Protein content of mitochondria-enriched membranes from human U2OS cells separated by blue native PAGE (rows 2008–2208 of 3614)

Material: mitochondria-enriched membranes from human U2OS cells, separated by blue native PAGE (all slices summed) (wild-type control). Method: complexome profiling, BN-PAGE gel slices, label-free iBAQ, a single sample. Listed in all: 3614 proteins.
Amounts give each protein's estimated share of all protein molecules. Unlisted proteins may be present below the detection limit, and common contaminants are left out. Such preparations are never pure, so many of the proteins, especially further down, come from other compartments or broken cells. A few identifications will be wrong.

{"rank": 2008, "symbol": "SPTBN1", "description": "Spectrin beta chain, non-erythrocytic 1", "abundance (ppm)": 27}
{"rank": 2009, "symbol": "CDH13", "description": "Cadherin-13", "abundance (ppm)": 27}
{"rank": 2010, "symbol": "DDX42", "description": "ATP-dependent RNA helicase DDX42", "abundance (ppm)": 27}
{"rank": 2011, "symbol": "NRBP1", "description": "Nuclear receptor-binding protein", "abundance (ppm)": 27}
{"rank": 2012, "symbol": "RAB29", "description": "Ras-related protein Rab-7L1", "abundance (ppm)": 27}
{"rank": 2013, "symbol": "NANS", "description": "N-acetylneuraminate-9-phosphate synthase", "abundance (ppm)": 27}
{"rank": 2014, "symbol": "ARF5", "description": "ADP-ribosylation factor 5", "abundance (ppm)": 27}
{"rank": 2015, "symbol": "LSM1", "description": "U6 snRNA-associated Sm-like protein LSm1", "abundance (ppm)": 27}
{"rank": 2016, "symbol": "STK24", "description": "Serine/threonine-protein kinase 24", "abundance (ppm)": 27}
{"rank": 2017, "symbol": "EPRS1", "description": "Bifunctional glutamate/proline--tRNA ligase", "abundance (ppm)": 27}
{"rank": 2018, "symbol": "ANLN", "description": "Anillin", "abundance (ppm)": 27}
{"rank": 2019, "symbol": "ARFIP2", "description": "Arfaptin-2", "abundance (ppm)": 27}
{"rank": 2020, "symbol": "NPLOC4", "description": "Nuclear protein localization protein 4 homolog", "abundance (ppm)": 27}
{"rank": 2021, "symbol": "ISCU", "description": "Iron-sulfur cluster assembly enzyme ISCU", "abundance (ppm)": 27}
{"rank": 2022, "symbol": "SLC6A6", "description": "Sodium- and chloride-dependent taurine transporter", "abundance (ppm)": 27}
{"rank": 2023, "symbol": "RAB43", "description": "Ras-related protein Rab-43", "abundance (ppm)": 27}
{"rank": 2024, "symbol": "TPM4", "description": "Tropomyosin alpha-4 chain", "abundance (ppm)": 27}
{"rank": 2025, "symbol": "TMEM160", "description": "Transmembrane protein 160", "abundance (ppm)": 27}
{"rank": 2026, "symbol": "SNW1", "description": "SNW domain-containing protein 1", "abundance (ppm)": 27}
{"rank": 2027, "symbol": "TFB2M", "description": "Dimethyladenosine transferase 2, mitochondrial", "abundance (ppm)": 27}
{"rank": 2028, "symbol": "YTHDF2", "description": "YTH domain-containing family protein 2", "abundance (ppm)": 27}
{"rank": 2029, "symbol": "SLC7A6", "description": "Y+L amino acid transporter 2", "abundance (ppm)": 27}
{"rank": 2030, "symbol": "NUDC", "description": "Nuclear migration protein nudC", "abundance (ppm)": 27}
{"rank": 2031, "symbol": "SRSF6", "description": "Serine/arginine-rich splicing factor 6", "abundance (ppm)": 26}
{"rank": 2032, "symbol": "D2HGDH", "description": "D-2-hydroxyglutarate dehydrogenase, mitochondrial", "abundance (ppm)": 26}
{"rank": 2033, "symbol": "KIF11", "description": "Kinesin-like protein KIF11", "abundance (ppm)": 26}
{"rank": 2034, "symbol": "BNIP1", "description": "Vesicle transport protein SEC20", "abundance (ppm)": 26}
{"rank": 2035, "symbol": "SH3BP4", "description": "SH3 domain-binding protein 4", "abundance (ppm)": 26}
{"rank": 2036, "symbol": "PALM2AKAP2", "description": "PALM2-AKAP2 fusion protein", "abundance (ppm)": 26}
{"rank": 2037, "symbol": "GMFB", "description": "Glia maturation factor beta", "abundance (ppm)": 26}
{"rank": 2038, "symbol": "ACTR1B", "description": "Beta-centractin", "abundance (ppm)": 26}
{"rank": 2039, "symbol": "TBL1XR1/TBL1X", "description": "F-box-like/WD repeat-containing protein TBL1XR1", "abundance (ppm)": 26}
{"rank": 2040, "symbol": "SH3GLB2", "description": "Endophilin-B2", "abundance (ppm)": 26}
{"rank": 2041, "symbol": "ACAD10", "description": "Acyl-CoA dehydrogenase family member 10", "abundance (ppm)": 26}
{"rank": 2042, "symbol": "OXSR1", "description": "Serine/threonine-protein kinase OSR1", "abundance (ppm)": 26}
{"rank": 2043, "symbol": "POMK", "description": "Protein O-mannose kinase", "abundance (ppm)": 26}
{"rank": 2044, "symbol": "TPM1", "description": "Tropomyosin alpha-1 chain", "abundance (ppm)": 26}
{"rank": 2045, "symbol": "MCM5", "description": "DNA replication licensing factor MCM5", "abundance (ppm)": 26}
{"rank": 2046, "symbol": "PLXNA1", "description": "Plexin-A1", "abundance (ppm)": 26}
{"rank": 2047, "symbol": "RFT1", "description": "Man(5)GlcNAc(2)-PP-dolichol translocation protein RFT1", "abundance (ppm)": 26}
{"rank": 2048, "symbol": "CD40", "description": "Tumor necrosis factor receptor superfamily member 5", "abundance (ppm)": 26}
{"rank": 2049, "symbol": "LRP1", "description": "Prolow-density lipoprotein receptor-related protein 1", "abundance (ppm)": 26}
{"rank": 2050, "symbol": "IDE", "description": "Insulin-degrading enzyme", "abundance (ppm)": 26}
{"rank": 2051, "symbol": "ENDOD1", "description": "Endonuclease domain-containing 1 protein", "abundance (ppm)": 26}
{"rank": 2052, "symbol": "LYPLAL1", "description": "Lysophospholipase-like protein 1", "abundance (ppm)": 26}
{"rank": 2053, "symbol": "PSMB7", "description": "Proteasome subunit beta type-7", "abundance (ppm)": 26}
{"rank": 2054, "symbol": "PMM2", "description": "Phosphomannomutase 2", "abundance (ppm)": 26}
{"rank": 2055, "symbol": "COPS4", "description": "COP9 signalosome complex subunit 4", "abundance (ppm)": 26}
{"rank": 2056, "symbol": "BAD", "description": "Bcl2-associated agonist of cell death", "abundance (ppm)": 26}
{"rank": 2057, "symbol": "GLOD4", "description": "Glyoxalase domain-containing protein 4", "abundance (ppm)": 26}
{"rank": 2058, "symbol": "ARHGAP17", "description": "Rho GTPase-activating protein 17", "abundance (ppm)": 26}
{"rank": 2059, "symbol": "VANGL1", "description": "Vang-like protein 1", "abundance (ppm)": 26}
{"rank": 2060, "symbol": "SLC46A1", "description": "Proton-coupled folate transporter", "abundance (ppm)": 26}
{"rank": 2061, "symbol": "MRPL42", "description": "Large ribosomal subunit protein mL42", "abundance (ppm)": 26}
{"rank": 2062, "symbol": "PPP2R1B", "description": "Serine/threonine-protein phosphatase 2A 65 kDa regulatory subunit A beta isoform", "abundance (ppm)": 26}
{"rank": 2063, "symbol": "DLAT", "description": "Dihydrolipoyllysine-residue acetyltransferase component of pyruvate dehydrogenase complex, mitochondrial", "abundance (ppm)": 26}
{"rank": 2064, "symbol": "FARS2", "description": "Phenylalanine--tRNA ligase, mitochondrial", "abundance (ppm)": 26}
{"rank": 2065, "symbol": "CCNY", "description": "Cyclin-Y", "abundance (ppm)": 25}
{"rank": 2066, "symbol": "RPL14", "description": "Large ribosomal subunit protein eL14", "abundance (ppm)": 25}
{"rank": 2067, "symbol": "PCMT1", "description": "Protein-L-isoaspartate(D-aspartate) O-methyltransferase", "abundance (ppm)": 25}
{"rank": 2068, "symbol": "NTMT1", "description": "N-terminal Xaa-Pro-Lys N-methyltransferase 1", "abundance (ppm)": 25}
{"rank": 2069, "symbol": "HPRT1", "description": "Hypoxanthine-guanine phosphoribosyltransferase", "abundance (ppm)": 25}
{"rank": 2070, "symbol": "NES", "description": "Nestin", "abundance (ppm)": 25}
{"rank": 2071, "symbol": "C1GALT1C1", "description": "C1GALT1-specific chaperone 1", "abundance (ppm)": 25}
{"rank": 2072, "symbol": "STX17", "description": "Syntaxin-17", "abundance (ppm)": 25}
{"rank": 2073, "symbol": "POTEE", "description": "POTE ankyrin domain family member E", "abundance (ppm)": 25}
{"rank": 2074, "symbol": "MAGOHB/MAGOH", "description": "Protein mago nashi homolog 2", "abundance (ppm)": 25}
{"rank": 2075, "symbol": "COPB2", "description": "Coatomer subunit beta'", "abundance (ppm)": 25}
{"rank": 2076, "symbol": "P3H4", "description": "Endoplasmic reticulum protein SC65", "abundance (ppm)": 25}
{"rank": 2077, "symbol": "TOLLIP", "description": "Toll-interacting protein", "abundance (ppm)": 25}
{"rank": 2078, "symbol": "H6PD", "description": "GDH/6PGL endoplasmic bifunctional protein", "abundance (ppm)": 25}
{"rank": 2079, "symbol": "TRIP11", "description": "Thyroid receptor-interacting protein 11", "abundance (ppm)": 25}
{"rank": 2080, "symbol": "COPS7A", "description": "COP9 signalosome complex subunit 7a", "abundance (ppm)": 25}
{"rank": 2081, "symbol": "CLASP1", "description": "CLIP-associating protein 1", "abundance (ppm)": 25}
{"rank": 2082, "symbol": "PBK", "description": "Lymphokine-activated killer T-cell-originated protein kinase", "abundance (ppm)": 25}
{"rank": 2083, "symbol": "SLC4A7", "description": "Sodium bicarbonate cotransporter 3", "abundance (ppm)": 25}
{"rank": 2084, "symbol": "EIF5B", "description": "Eukaryotic translation initiation factor 5B", "abundance (ppm)": 25}
{"rank": 2085, "symbol": "CLDN1", "description": "Claudin-1", "abundance (ppm)": 25}
{"rank": 2086, "symbol": "SHC1", "description": "SHC-transforming protein 1", "abundance (ppm)": 25}
{"rank": 2087, "symbol": "USP10", "description": "Ubiquitin carboxyl-terminal hydrolase 10", "abundance (ppm)": 25}
{"rank": 2088, "symbol": "CUL4A", "description": "Cullin-4A", "abundance (ppm)": 25}
{"rank": 2089, "symbol": "CNPY3", "description": "Protein canopy homolog 3", "abundance (ppm)": 25}
{"rank": 2090, "symbol": "ALG8", "description": "Alpha-1,3-glucosyltransferase", "abundance (ppm)": 25}
{"rank": 2091, "symbol": "SDF2L1", "description": "Stromal cell-derived factor 2-like protein 1", "abundance (ppm)": 25}
{"rank": 2092, "symbol": "MAP1B", "description": "Microtubule-associated protein 1B", "abundance (ppm)": 25}
{"rank": 2093, "symbol": "CTTN", "description": "Src substrate cortactin", "abundance (ppm)": 25}
{"rank": 2094, "symbol": "NHLRC3", "description": "NHL repeat-containing protein 3", "abundance (ppm)": 25}
{"rank": 2095, "symbol": "ATP5MF", "description": "ATP synthase F(0) complex subunit f, mitochondrial", "abundance (ppm)": 25}
{"rank": 2096, "symbol": "CNOT3", "description": "CCR4-NOT transcription complex subunit 3", "abundance (ppm)": 25}
{"rank": 2097, "symbol": "COPS3", "description": "COP9 signalosome complex subunit 3", "abundance (ppm)": 25}
{"rank": 2098, "symbol": "DPP4", "description": "Dipeptidyl peptidase 4", "abundance (ppm)": 25}
{"rank": 2099, "symbol": "HDAC2", "description": "Histone deacetylase 2", "abundance (ppm)": 25}
{"rank": 2100, "symbol": "OGDHL", "description": "2-oxoglutarate dehydrogenase-like, mitochondrial", "abundance (ppm)": 25}
{"rank": 2101, "symbol": "COPS2", "description": "COP9 signalosome complex subunit 2", "abundance (ppm)": 24}
{"rank": 2102, "symbol": "PPAT", "description": "Amidophosphoribosyltransferase", "abundance (ppm)": 24}
{"rank": 2103, "symbol": "RMDN2", "description": "Regulator of microtubule dynamics protein 2", "abundance (ppm)": 24}
{"rank": 2104, "symbol": "WARS1", "description": "Tryptophan--tRNA ligase, cytoplasmic", "abundance (ppm)": 24}
{"rank": 2105, "symbol": "MTX3", "description": "Metaxin-3", "abundance (ppm)": 24}
{"rank": 2106, "symbol": "IPO9", "description": "Importin-9", "abundance (ppm)": 24}
{"rank": 2107, "symbol": "CSNK2A2", "description": "Casein kinase II subunit alpha'", "abundance (ppm)": 24}
{"rank": 2108, "symbol": "MCM4", "description": "DNA replication licensing factor MCM4", "abundance (ppm)": 24}
{"rank": 2109, "symbol": "AHNAK2", "description": "Protein AHNAK2", "abundance (ppm)": 24}
{"rank": 2110, "symbol": "NUDT16", "description": "U8 snoRNA-decapping enzyme", "abundance (ppm)": 24}
{"rank": 2111, "symbol": "PRRC2C", "description": "Protein PRRC2C", "abundance (ppm)": 24}
{"rank": 2112, "symbol": "PHLDA3", "description": "Pleckstrin homology-like domain family A member 3", "abundance (ppm)": 24}
{"rank": 2113, "symbol": "RPL12", "description": "Large ribosomal subunit protein uL11", "abundance (ppm)": 24}
{"rank": 2114, "symbol": "CCDC22", "description": "Coiled-coil domain-containing protein 22", "abundance (ppm)": 24}
{"rank": 2115, "symbol": "SLC39A11", "description": "Zinc transporter ZIP11", "abundance (ppm)": 24}
{"rank": 2116, "symbol": "MAGEA1", "description": "Melanoma-associated antigen 1", "abundance (ppm)": 24}
{"rank": 2117, "symbol": "CNNM3", "description": "Metal transporter CNNM3", "abundance (ppm)": 24}
{"rank": 2118, "symbol": "SLC67A1", "description": "Solute carrier family 67 member A1", "abundance (ppm)": 24}
{"rank": 2119, "symbol": "KIF2C", "description": "Kinesin-like protein KIF2C", "abundance (ppm)": 24}
{"rank": 2120, "symbol": "DNAJC3", "description": "DnaJ homolog subfamily C member 3", "abundance (ppm)": 24}
{"rank": 2121, "symbol": "SFXN2", "description": "Sideroflexin-2", "abundance (ppm)": 24}
{"rank": 2122, "symbol": "RPA1", "description": "Replication protein A 70 kDa DNA-binding subunit", "abundance (ppm)": 24}
{"rank": 2123, "symbol": "PDLIM2", "description": "PDZ and LIM domain protein 2", "abundance (ppm)": 24}
{"rank": 2124, "symbol": "SEPTIN9", "description": "Septin-9", "abundance (ppm)": 24}
{"rank": 2125, "symbol": "SEC63", "description": "Translocation protein SEC63 homolog", "abundance (ppm)": 24}
{"rank": 2126, "symbol": "PPIL1", "description": "Peptidyl-prolyl cis-trans isomerase-like 1", "abundance (ppm)": 24}
{"rank": 2127, "symbol": "CCDC88A", "description": "Girdin", "abundance (ppm)": 24}
{"rank": 2128, "symbol": "KIRREL1", "description": "Kin of IRRE-like protein 1", "abundance (ppm)": 24}
{"rank": 2129, "symbol": "CIAPIN1", "description": "Anamorsin", "abundance (ppm)": 24}
{"rank": 2130, "symbol": "NLRX1", "description": "NLR family member X1", "abundance (ppm)": 24}
{"rank": 2131, "symbol": "SRP9", "description": "Signal recognition particle 9 kDa protein", "abundance (ppm)": 24}
{"rank": 2132, "symbol": "SDC4", "description": "Syndecan-4", "abundance (ppm)": 24}
{"rank": 2133, "symbol": "NEU1", "description": "Sialidase-1", "abundance (ppm)": 23}
{"rank": 2134, "symbol": "NASP", "description": "Nuclear autoantigenic sperm protein", "abundance (ppm)": 23}
{"rank": 2135, "symbol": "HSPE1-MOB4", "description": "10 kDa heat shock protein, mitochondrial", "abundance (ppm)": 23}
{"rank": 2136, "symbol": "TCEA1", "description": "Transcription elongation factor A protein 1", "abundance (ppm)": 23}
{"rank": 2137, "symbol": "GFER", "description": "FAD-linked sulfhydryl oxidase ALR", "abundance (ppm)": 23}
{"rank": 2138, "symbol": "RBM39", "description": "RNA-binding protein 39", "abundance (ppm)": 23}
{"rank": 2139, "symbol": "HGS", "description": "Hepatocyte growth factor-regulated tyrosine kinase substrate", "abundance (ppm)": 23}
{"rank": 2140, "symbol": "ADD3", "description": "Gamma-adducin", "abundance (ppm)": 23}
{"rank": 2141, "symbol": "GOLPH3", "description": "Golgi phosphoprotein 3", "abundance (ppm)": 23}
{"rank": 2142, "symbol": "SLC38A7", "description": "Sodium-coupled neutral amino acid transporter 7", "abundance (ppm)": 23}
{"rank": 2143, "symbol": "BLVRA", "description": "Biliverdin reductase A", "abundance (ppm)": 23}
{"rank": 2144, "symbol": "MCM2", "description": "DNA replication licensing factor MCM2", "abundance (ppm)": 23}
{"rank": 2145, "symbol": "IFIT5", "description": "Interferon-induced protein with tetratricopeptide repeats 5", "abundance (ppm)": 23}
{"rank": 2146, "symbol": "YBEY", "description": "Endoribonuclease YbeY", "abundance (ppm)": 23}
{"rank": 2147, "symbol": "IGF2R", "description": "Cation-independent mannose-6-phosphate receptor", "abundance (ppm)": 23}
{"rank": 2148, "symbol": "MRPL35", "description": "Large ribosomal subunit protein bL35m", "abundance (ppm)": 23}
{"rank": 2149, "symbol": "BPNT1", "description": "3'(2'),5'-bisphosphate nucleotidase 1", "abundance (ppm)": 23}
{"rank": 2150, "symbol": "ARL3", "description": "ADP-ribosylation factor-like protein 3", "abundance (ppm)": 23}
{"rank": 2151, "symbol": "MLYCD", "description": "Malonyl-CoA decarboxylase, mitochondrial", "abundance (ppm)": 23}
{"rank": 2152, "symbol": "SPC25", "description": "Kinetochore protein Spc25", "abundance (ppm)": 23}
{"rank": 2153, "symbol": "MGAT2", "description": "Alpha-1,6-mannosyl-glycoprotein 2-beta-N-acetylglucosaminyltransferase", "abundance (ppm)": 23}
{"rank": 2154, "symbol": "H1-2/H1-4/H1-3/…", "description": "Histone H1.2", "abundance (ppm)": 23}
{"rank": 2155, "symbol": "ATXN10", "description": "Ataxin-10", "abundance (ppm)": 23}
{"rank": 2156, "symbol": "BOLA1", "description": "BolA-like protein 1", "abundance (ppm)": 23}
{"rank": 2157, "symbol": "BPHL", "description": "Serine hydrolase BPHL", "abundance (ppm)": 23}
{"rank": 2158, "symbol": "COQ8A", "description": "Atypical kinase COQ8A, mitochondrial", "abundance (ppm)": 23}
{"rank": 2159, "symbol": "GMPS", "description": "GMP synthase [glutamine-hydrolyzing]", "abundance (ppm)": 23}
{"rank": 2160, "symbol": "MAOB", "description": "Amine oxidase [flavin-containing] B", "abundance (ppm)": 23}
{"rank": 2161, "symbol": "UBE2E1/UBE2E2", "description": "Ubiquitin-conjugating enzyme E2 E1", "abundance (ppm)": 22}
{"rank": 2162, "symbol": "SEC61A1", "description": "Protein transport protein Sec61 subunit alpha isoform 1", "abundance (ppm)": 22}
{"rank": 2163, "symbol": "PDS5A", "description": "Sister chromatid cohesion protein PDS5 homolog A", "abundance (ppm)": 22}
{"rank": 2164, "symbol": "RPL15", "description": "Large ribosomal subunit protein eL15", "abundance (ppm)": 22}
{"rank": 2165, "symbol": "RCN3", "description": "Reticulocalbin-3", "abundance (ppm)": 22}
{"rank": 2166, "symbol": "GOLGA3", "description": "Golgin subfamily A member 3", "abundance (ppm)": 22}
{"rank": 2167, "symbol": "GDI1", "description": "Rab GDP dissociation inhibitor alpha", "abundance (ppm)": 22}
{"rank": 2168, "symbol": "KDELR3", "description": "ER lumen protein-retaining receptor 3", "abundance (ppm)": 22}
{"rank": 2169, "symbol": "PPP1R7", "description": "Protein phosphatase 1 regulatory subunit 7", "abundance (ppm)": 22}
{"rank": 2170, "symbol": "TRIP10", "description": "Cdc42-interacting protein 4", "abundance (ppm)": 22}
{"rank": 2171, "symbol": "RANBP6", "description": "Ran-binding protein 6", "abundance (ppm)": 22}
{"rank": 2172, "symbol": "TMX4", "description": "Thioredoxin-related transmembrane protein 4", "abundance (ppm)": 22}
{"rank": 2173, "symbol": "CPSF7", "description": "Cleavage and polyadenylation specificity factor subunit 7", "abundance (ppm)": 22}
{"rank": 2174, "symbol": "ATG9A", "description": "Autophagy-related protein 9A", "abundance (ppm)": 22}
{"rank": 2175, "symbol": "ALKBH7", "description": "Alpha-ketoglutarate-dependent dioxygenase alkB homolog 7, mitochondrial", "abundance (ppm)": 22}
{"rank": 2176, "symbol": "CDK2/CDK3", "description": "Cyclin-dependent kinase 2", "abundance (ppm)": 22}
{"rank": 2177, "symbol": "PRKAR1A", "description": "cAMP-dependent protein kinase type I-alpha regulatory subunit", "abundance (ppm)": 22}
{"rank": 2178, "symbol": "NOSIP", "description": "Nitric oxide synthase-interacting protein", "abundance (ppm)": 22}
{"rank": 2179, "symbol": "PRMT5", "description": "Protein arginine N-methyltransferase 5", "abundance (ppm)": 22}
{"rank": 2180, "symbol": "HARS1", "description": "Histidine--tRNA ligase, cytoplasmic", "abundance (ppm)": 22}
{"rank": 2181, "symbol": "MTERF3", "description": "Transcription termination factor 3, mitochondrial", "abundance (ppm)": 22}
{"rank": 2182, "symbol": "SDCBP", "description": "Syntenin-1", "abundance (ppm)": 22}
{"rank": 2183, "symbol": "TM7SF3", "description": "Transmembrane 7 superfamily member 3", "abundance (ppm)": 22}
{"rank": 2184, "symbol": "SLC39A10", "description": "Zinc transporter ZIP10", "abundance (ppm)": 22}
{"rank": 2185, "symbol": "HSCB", "description": "Iron-sulfur cluster co-chaperone protein HscB", "abundance (ppm)": 22}
{"rank": 2186, "symbol": "OGT", "description": "UDP-N-acetylglucosamine--peptide N-acetylglucosaminyltransferase 110 kDa subunit", "abundance (ppm)": 22}
{"rank": 2187, "symbol": "PRKAA1", "description": "5'-AMP-activated protein kinase catalytic subunit alpha-1", "abundance (ppm)": 22}
{"rank": 2188, "symbol": "OSGEPL1", "description": "tRNA N6-adenosine threonylcarbamoyltransferase, mitochondrial", "abundance (ppm)": 22}
{"rank": 2189, "symbol": "PRKCI", "description": "Protein kinase C iota type", "abundance (ppm)": 22}
{"rank": 2190, "symbol": "PARD3", "description": "Partitioning defective 3 homolog", "abundance (ppm)": 22}
{"rank": 2191, "symbol": "SIRT3", "description": "NAD-dependent protein deacetylase sirtuin-3, mitochondrial", "abundance (ppm)": 21}
{"rank": 2192, "symbol": "EMB", "description": "Embigin", "abundance (ppm)": 21}
{"rank": 2193, "symbol": "TOMM40L", "description": "Mitochondrial import receptor subunit TOM40B", "abundance (ppm)": 21}
{"rank": 2194, "symbol": "GPAT4", "description": "Glycerol-3-phosphate acyltransferase 4", "abundance (ppm)": 21}
{"rank": 2195, "symbol": "COA1", "description": "Cytochrome c oxidase assembly factor 1 homolog", "abundance (ppm)": 21}
{"rank": 2196, "symbol": "SLC25A19", "description": "Mitochondrial thiamine pyrophosphate carrier", "abundance (ppm)": 21}
{"rank": 2197, "symbol": "ACADL", "description": "Long-chain specific acyl-CoA dehydrogenase, mitochondrial", "abundance (ppm)": 21}
{"rank": 2198, "symbol": "FXYD6", "description": "FXYD domain-containing ion transport regulator 6", "abundance (ppm)": 21}
{"rank": 2199, "symbol": "MRM1", "description": "rRNA methyltransferase 1, mitochondrial", "abundance (ppm)": 21}
{"rank": 2200, "symbol": "RNF214", "description": "RING finger protein 214", "abundance (ppm)": 21}
{"rank": 2201, "symbol": "NECAP1", "description": "Adaptin ear-binding coat-associated protein 1", "abundance (ppm)": 21}
{"rank": 2202, "symbol": "PFKM", "description": "ATP-dependent 6-phosphofructokinase, muscle type", "abundance (ppm)": 21}
{"rank": 2203, "symbol": "LMNB1", "description": "Lamin-B1", "abundance (ppm)": 21}
{"rank": 2204, "symbol": "CALB2", "description": "Calretinin", "abundance (ppm)": 21}
{"rank": 2205, "symbol": "C12orf57", "description": "Protein C10", "abundance (ppm)": 21}
{"rank": 2206, "symbol": "PIGR", "description": "Polymeric immunoglobulin receptor", "abundance (ppm)": 21}
{"rank": 2207, "symbol": "EIF4A2", "description": "Eukaryotic initiation factor 4A-II", "abundance (ppm)": 21}
{"rank": 2208, "symbol": "RRM2B", "description": "Ribonucleoside-diphosphate reductase subunit M2 B", "abundance (ppm)": 21}